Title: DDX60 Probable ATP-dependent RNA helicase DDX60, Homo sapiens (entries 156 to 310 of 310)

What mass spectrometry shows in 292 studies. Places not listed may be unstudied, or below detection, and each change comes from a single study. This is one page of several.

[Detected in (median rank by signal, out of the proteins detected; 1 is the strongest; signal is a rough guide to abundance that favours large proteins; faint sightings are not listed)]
GAMG cells  rank 3900 of 6600 (1 study)
LS180 cells  rank 5100 of 11000 (1 study)
colorectal tumor  rank 4400 of 8000 (2 studies, 3500 to 5200)
astrocytes  rank 3700 of 5600 (1 study)
HPNE cells  rank 3500 of 4900 (1 study)
mesangial cells  rank 4100 of 6800 (1 study)
H4 cells  rank 3500 of 5100 (1 study)
HCT116 cells  rank 4500 of 8200 (2 studies, 3400 to 5600)
Ewing sarcoma xenograft tumors (Homo sapiens with Mus musculus)  rank 3700 of 5600 (1 study)
A549 cells (Homo sapiens with Influenza B virus)  rank 3700 of 5300 (1 study)
A375 cells  rank 4300 of 7100 (2 studies, 3300 to 5200)
fibroblasts  rank 4400 of 7300 (1 study)
DAOY cells  rank 4300 of 7000 (1 study)
SK-MEL-28 cells  rank 5400 of 11000 (1 study)
MOLT-4 cells  rank 4000 of 6100 (1 study)
Huh7 cells  rank 5400 of 11000 (1 study)
ME-1 cells  rank 4000 of 5800 (1 study)
fibroblasts (Homo sapiens with Murine respirovirus)  rank 4500 of 7300 (1 study)
gastric cancer cell lines  rank 4600 of 7500 (1 study)
HT-1080 cells  rank 5000 of 8500 (2 studies, 4100 to 5800)
germinal vesicle oocytes  rank 4200 of 6000 (1 study)
heart left ventricle  rank 4500 of 6800 (2 studies, 3800 to 5300)
skin tumor  rank 4400 of 6500 (1 study)
transplanted colon organoids  rank 4600 of 6700 (1 study)
iPSC-derived astrocytes  rank 4600 of 6900 (2 studies, 4500 to 4700)
T-ALL cells  rank 4800 of 7500 (1 study)
pancreatic neuroendocrine neoplasm  rank 4700 of 7000 (1 study)
1321N1 cells  rank 6000 of 11000 (1 study)
GSC456 glioblastoma stem cells  rank 4900 of 7000 (1 study)
LM2 cells  rank 5000 of 7400 (1 study)
cholangiocytes  rank 5100 of 7500 (1 study)
HEK293 cells  rank 6000 of 10000 (2 studies, 5200 to 6800)
foreskin fibroblasts  rank 5800 of 8800 (1 study)
LNCaP cells  rank 5800 of 8800 (1 study)
liver endothelial cells  rank 5900 of 8400 (1 study)

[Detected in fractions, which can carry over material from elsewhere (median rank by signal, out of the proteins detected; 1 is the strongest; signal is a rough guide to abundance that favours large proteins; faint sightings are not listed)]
gastric mucus, mucus  rank 290 of 970 (1 study)
pancreatic cancer cell lines, nucleus  rank 630 of 2800 (1 study)

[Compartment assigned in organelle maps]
nucleus (UniProt gives cytoplasm)  NCI-H1975 cells, CFBE41o- cells
nucleus/chromatin (UniProt gives cytoplasm)  U2OS cells

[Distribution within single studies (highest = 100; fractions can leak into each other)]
upper aerodigestive tract cancer cell lines 100, pancreas cancer cell lines 88, pleura cancer cell lines 76, kidney cancer cell lines 75, down to bone cancer cell lines 20
HCC1937 cells 100, HCC70 cells 44, HCC1187 cells 27, BT-549 cells 21, down to MCF7 cells 12
HCC38 cells 100, SUM149PT cells 39, MDA-MB-157 cells 26, HCC1143 cells 20, down to CAL-51 cells 14
HCC1937 cells 100, MDA-MB-231 cells 53, BT-549 cells 31, MDA-MB-468 cells 29, down to SUM185PE cells 22
TALL-104 cells 100, COG-LL-356h cells 97, CCRF-SB cells 84, MOLT-14 cells 68, down to SUP-B15 cells 11
SU.86.86 cells 100, COR-L24 cells 1, TT cells 1, KYSE-270 cells 1
HUVEC 100, iPSC-derived endothelial cells 11, induced pluripotent stem cells 7
CAL-33 cells 100, SK-N-AS cells 14, Jurkat cells 10, HEK293T cells 10
Panc 10.05 cells 100, SW1990 cells 54, HPAC cells 50, AsPC-1 cells 19, down to PANC-1 cells 2

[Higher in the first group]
influenza A virus infection (18 h) vs mock [human A549 cells]: 1.7× (n=3)
wild-type IFN-beta 1x vs mock [human A549 lung epithelial cells carrying an ISG15-promoter Renilla reporter (AIR cells)]: 5.7× (n=3)
wild-type IFN-beta 10x vs mock [human A549 lung epithelial cells carrying an ISG15-promoter Renilla reporter (AIR cells)]: 12× (n=3)
IFN-beta deltaS13 1x vs mock [human A549 lung epithelial cells carrying an ISG15-promoter Renilla reporter (AIR cells)]: 10× (n=3)
IFN-beta deltaS13 10x vs mock [human A549 lung epithelial cells carrying an ISG15-promoter Renilla reporter (AIR cells)]: 15× (n=3)
IFN-beta deltaS13 vs wild-type IFN-beta, both at 1x dose [human A549 lung epithelial cells carrying an ISG15-promoter Renilla reporter (AIR cells)]: 1.8× (n=3)
nsp15 H235A EndoU mutant vs wild-type SARS-CoV-2 (72 h) [human stem cell-derived lung alveolar type II epithelial cells]: 2.1× (n=3)
nsp15 K290A EndoU mutant vs wild-type SARS-CoV-2 (72 h) [human stem cell-derived lung alveolar type II epithelial cells]: 2.4× (n=3)
interferon gamma vs untreated [cultured human aortic endothelial cells]: 4.7× (n=2)
EBV infection (4 days) vs uninfected [primary B cells isolated from human peripheral blood and cultured]: 1.4× (n=3)
EBV infection (7 days) vs uninfected [primary B cells isolated from human peripheral blood and cultured]: 1.4× (n=3)
interferon gamma vs untreated [human blood outgrowth endothelial cells grown in culture]: 4× (n=3)
interferon gamma vs untreated [cultured human brain endothelial cells]: 4.5× (n=3)
RS-35d (20 µM, 24 h) vs DMSO vehicle [human BxPC-3 pancreatic ductal adenocarcinoma cells]: quantified only in RS-35d (n=3)
SARS-CoV-2 infection (24 h) vs mock [human Calu-3 cells]: 1.5× (n=3)
ancestral SARS-CoV-2 (3 days) vs UV-inactivated ancestral virus [human Calu-3 lung adenocarcinoma cells]: 3.7× (n=3)
ancestral SARS-CoV-2 (3 days) vs not infected [human Calu-3 lung adenocarcinoma cells]: 3.7× (n=3)
alpha variant SARS-CoV-2 (3 days) vs not infected [human Calu-3 lung adenocarcinoma cells]: 3.7× (n=3)
ancestral SARS-CoV-2 (7 days) vs UV-inactivated ancestral virus [human Calu-3 lung adenocarcinoma cells]: 3.2× (n=3); this study has 2 more such comparisons
interferon gamma vs untreated [cultured human cardiac endothelial cells]: 5.9× (n=3)
100 U interferon-beta vs vehicle at time point 6 [primary human CD4 T cells]: 1.7× (n=4)
1000 U interferon-beta vs vehicle at time point 6 [primary human CD4 T cells]: 1.8× (n=4)
100 U interferon-beta vs vehicle at time point 7 [primary human CD4 T cells]: 3.8× (n=4)
1000 U interferon-beta vs vehicle at time point 7 [primary human CD4 T cells]: 4.1× (n=4)
differentiated cells vs stem cells [differentiated epithelial cells of human colon organoids grown in vitro vs stem cells of human colon organoids grown in vitro]: 2.3× (n=3)
Torin vs DMSO [cultured human cells (FamC set)]: 1.4× (n=4)
DRESS vs healthy skin [pan-cytokeratin-positive keratinocytes laser-microdissected from FFPE skin biopsies of people]: 4.4× (n=5)
toxic epidermal necrolysis vs healthy skin [pan-cytokeratin-positive keratinocytes laser-microdissected from FFPE skin biopsies of people]: 4.7× (n=5)
Sendai virus (8 h) vs uninfected [human fibroblast cells]: 1.4× (n=2)
HSV-1 infection 36 h vs 0 h [human gingival fibroblasts cultured in vitro]: 2.5× (n=3)
HSV-1 infection 48 h vs 0 h [human gingival fibroblasts cultured in vitro]: 2.8× (n=3)
HSV-1 infection 72 h vs 0 h [human gingival fibroblasts cultured in vitro]: 2.7× (n=3)
IL-1β vs vehicle control [human HaCaT keratinocyte cell pellets]: 3.3× (n=5)
USP18 knockout vs wild type, both treated with IFN [human HAP1 cells]: 3.4× (n=3)
IFNα2a vs untreated, in USP18 knockout [human HAP1 cells]: quantified only in KO + IFN (n=3)
HCMV infection (48 h) vs mock, in wild-type cells [human HFF-1 foreskin fibroblasts]: 29× (n=4)
HCMV infection (72 h) vs mock, in wild-type cells [human HFF-1 foreskin fibroblasts]: 22× (n=4)
HCMV infection (72 h) vs mock, in ZAP knockout cells [human HFF-1 foreskin fibroblasts]: 8.8× (n=4)
interferon gamma vs untreated [cultured human umbilical vein endothelial cells]: 3.6× (n=3)
pro-fibrotic conditions (no bFGF, higher seeding density) vs control (bFGF) [decellularized extracellular matrix deposited by iPSC-derived cardiac fibroblasts]: 2.6× (n=3)
day 60 vs day 5 of maturation, cTnC D65A mutant [human iPSC-derived cardiomyocytes]: quantified only in D65A day 60 flat (n=3)
day 17 of differentiation vs day 0 [human induced pluripotent stem cells differentiated into keratinocytes in culture]: 4.4× (n=5)
passage 0 vs day 17 of differentiation [human induced pluripotent stem cells differentiated into keratinocytes in culture]: 2.5× (n=5)
LPS (24 h) vs unstimulated [human iPSC-derived macrophages (KOLF2 line) differentiated in culture]: 1.8× (n=3)
basal-out suspension culture vs Matrigel culture, both in differentiation medium for 6 days [human jejunal enteroids derived from adult stem cells]: 20× (n=4)
apical-out suspension culture vs Matrigel culture, both in differentiation medium for 6 days [human jejunal enteroids derived from adult stem cells]: 22× (n=4)
CTL019 CAR-T cells (3 days) vs no CAR-T cells, non-targeting control [human JeKo-1 mantle cell lymphoma cells with CRISPR activation]: quantified only in control + CAR-T (n=3)
interferon gamma vs untreated [cultured human kidney endothelial cells]: 4.3× (n=3)
lymphocyte-rich hepatocellular carcinoma vs adjacent normal tissue [formalin-fixed paraffin-embedded liver tissue from patients with hepatocellular carcinoma]: 5.2× (n=13)
interferon gamma vs untreated [cultured human liver endothelial cells]: 3.1× (n=3)
interferon gamma vs untreated [cultured human lung endothelial cells]: 4.8× (n=3)
CD44 siRNA knockdown vs control [human MDA-MB-231 breast cancer cells]: 1.3× (n=3)
cytokine treatment vs untreated [human melanoma cells (total cell lysate)]: 4.8× (n=3)
M1 polarization (LPS + IFN-gamma) vs M2 polarization (IL-4 + IL-13) [in vitro polarized macrophages derived from blood monocytes of healthy donors]: 13× (n=3)
CAF-induced MDSC vs immature dendritic cells [monocyte-derived myeloid cells from healthy human blood donors]: 2.3× (n=3)
SARS-CoV-2 infection (72 h) vs mock infection [primary human nasal epithelial cells differentiated at air-liquid interface]: 2.6× (n=6)
IFN-γ (24 h) vs no IFN-γ, both with negative control siRNA [human NCI-H1944 lung adenocarcinoma cells]: 1.4× (n=3)
IFN-γ (24 h) vs no IFN-γ, both with PTP4A1 siRNA [human NCI-H1944 lung adenocarcinoma cells]: 1.5× (n=3)
IFN-γ (48 h) vs no IFN-γ, both with PTP4A1 siRNA [human NCI-H1944 lung adenocarcinoma cells]: 1.4× (n=3)
HPV8 E7 expression vs empty vector [human N/TERT keratinocytes grown on fibronectin-coated dishes for 96 h]: 2.1× (n=6)
ATG9A knockout vs sgGAL4 control [human OVCAR-8 ovarian cancer cells]: 4.4× (n=3)
sotorasib (3 days) vs DMSO [human pancreatic ductal adenocarcinoma cells]: 1.7× (n=3)
500 nM brequinar (7 days) vs DMSO [human PaTu-8902 pancreatic cancer cells]: 2.7× (n=3)
10 µM TCBPA vs DMSO (8 days) [in vitro differentiated human SGBS adipocytes]: 1.7× (n=4)
differentiation for 10 days vs undifferentiated, wild type [human SH-SY5Y neuroblastoma cells]: 1.6× (n=3)
500 nM decitabine vs untreated [human SKOV3-IP1 ovarian cancer cells]: 16× (n=3)
IFNγ priming vs no priming, both infected with EPEC-0 for 2 h [human SNU-C5 colorectal cancer cells]: 3.4× (n=2)
Semliki Forest virus infection vs mock [human THP-1 cells]: quantified only in SFV infected (n=4)
interferon alpha (10 ng/mL, 16 h) vs untreated [human THP-1 monocytic cells]: 2× (n=3)
40 nM bis-HTE-dd-cGAMP for 18 h vs untreated [human THP-1 monocytic cells]: 14× (n=4)
LPS + IFNγ (48 h) vs PBS control [PMA-differentiated human THP-1 macrophages]: 8.1× (n=4)
M1-like polarization (IFN-gamma + LPS) vs M0 macrophages [PMA-differentiated human THP-1 macrophages]: 2.3× (n=3)
tRNALeu(TAA) transfection vs no tRNA, both with 100 nM camptothecin [human TOV-112D ovarian cancer cells treated with transfection reagent]: 5.5× (n=3)
32 °C vs 37 °C in non-silencing control cells [human U-2 OS osteosarcoma cells]: quantified only in control 32 °C (n=4)
aging vs control [human WI-38 fibroblast cells]: 1.7×

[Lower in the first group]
22Rv1 prostate cancer cells vs benign RWPE-1 cells, both in MEM [human 22Rv1 prostate cancer cells vs human RWPE-1 benign prostate epithelial cells]: quantified only in RWPE-1 MEM (n=3)
osteogenic induction for 14 days vs growth medium (day 0), mock control cells [human ASC/TERT1 adipose-derived mesenchymal stem cells carrying an empty vector]: 1.5× (n=3)
osteogenic induction for 14 days vs growth medium (day 0), control shRNA cells [human ASC/TERT1 adipose-derived mesenchymal stem cells carrying a control shRNA vector]: 2× (n=3)
HIV-1 and SARS-CoV-2 co-infection vs mock [primary human brain astrocytes cultured from healthy cortical tissue]: 1.4× (n=3)
development group (neonates and infants) vs children and adults [brain microvessels isolated from post-mortem human cortex]: 2.4× (n=10)
48 h after BCR stimulation vs before stimulation [primary chronic lymphocytic leukemia B cells from peripheral blood of patients, cultured ex vivo]: 2.9× (n=6)
UVA irradiation (7 days) vs unirradiated [primary normal human epidermal keratinocytes (NHEK) expanded in culture]: quantified only in control 7 d (n=3)
gefitinib-resistant HCC827/GR vs parental HCC827 [human HCC827 lung adenocarcinoma cells]: 2.7× (n=3)
14 days on 3D PDMS scaffolds vs day 0 [CD34-positive hematopoietic stem cells from mobilized peripheral blood of healthy donors, expanded in vitro]: 10× (n=4)
DMAG-17 (3 days) vs untreated [proliferative early-passage human IMR90 lung fibroblasts]: 2.4× (n=3)
activation for 6 h vs unstimulated [human Jurkat T cells]: 1.7× (n=3)
LNCaP prostate cancer cells vs benign RWPE-1 cells, both in MEM [human LNCaP prostate cancer cells vs human RWPE-1 benign prostate epithelial cells]: 2.7× (n=3)
M2a vs M1 polarization, both in 2D culture [human macrophages cultured on type I collagen]: 4.7× (n=2)
co-culture with MDA-MB-231 cells (24 h, Transwell) vs culture alone [human MCF7 breast cancer cells]: 1.3× (n=3)
long-term estrogen-deprived (LTED) cells in their own estrogen-free medium vs parental cells in normal medium [human MCF7 breast cancer cells]: quantified only in parental (n=3)
tamoxifen-resistant (TAMR) cells with 4-hydroxytamoxifen vs parental cells in normal medium [human MCF7 breast cancer cells]: quantified only in parental (n=3)
long-term estrogen deprivation vs parental regular medium [human MCF7 breast cancer cells]: 9.6× (n=3)
STAU1 knockdown vs control [human RD embryonal rhabdomyosarcoma cells]: 1.7× (n=3)
KSFM vs MEM culture medium in RWPE-1 cells [human RWPE-1 benign prostate epithelial cells]: 2.2× (n=3)
2-bromopalmitate vs DMSO vehicle [PMA-differentiated human THP-1 macrophages stimulated with LPS and IFNγ for 3 h]: 1.8× (n=3)
CPSF6 knockdown vs non-silencing control, both at 32 °C [human U-2 OS osteosarcoma cells]: quantified only in control 32 °C (n=4)
TBXT-inhibiting DARPin D4 vs control DARPin E3_5, both with non-targeting sgRNA [human UM-Chor1 chordoma cells expressing Cas9]: 2.5× (n=3)
TBXT-inhibiting DARPin D4 vs control DARPin E3_5, both with IGFBP3 knockout [human UM-Chor1 chordoma cells expressing Cas9]: 1.7× (n=3)

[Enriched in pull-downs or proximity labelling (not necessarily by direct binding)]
TCL1A antibody pull-down vs IgG isotype control [immunoprecipitates from human chronic lymphocytic leukemia cells vs immunoprecipitates from human B-cell lysates]: 6.2× (n=3)
Nsp1 pull-down vs control pull-down [affinity purifications from human cells expressing SARS-CoV-2 Nsp1]: quantified only in Nsp1 (n=3)
ADAR1 p150 wild-type bait vs GFP control bait, interferon treated [tagged-bait pull-downs from human Flp-In T-REx 293 cells]: quantified only in p150 WT IFN (n=3)
poly(I:C) vs poly(C) [nucleic acid affinity pull-downs from lysates of human THP-1 cells]: 3.3× (n=4)

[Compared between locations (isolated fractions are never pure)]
immune-enriched vs tumor-enriched cellular neighborhood [archival FFPE triple-negative breast cancer tissue, laser-microdissected cellular neighborhoods]: 1.7× lower (n=4)
nucleus vs cytosol, resting cells [Homo sapiens CD4+ T cells]: 2.9× lower (n=3)
membrane/organelle fraction vs cytosol, resting cells [Homo sapiens CD4+ T cells]: 3.2× lower (n=3)
HUVECs vs iPSCs [Homo sapiens]: 12× higher (n=3)
regulatory T cells vs conventional CD4+ T cells [Homo sapiens]: 1.9× lower (n=3)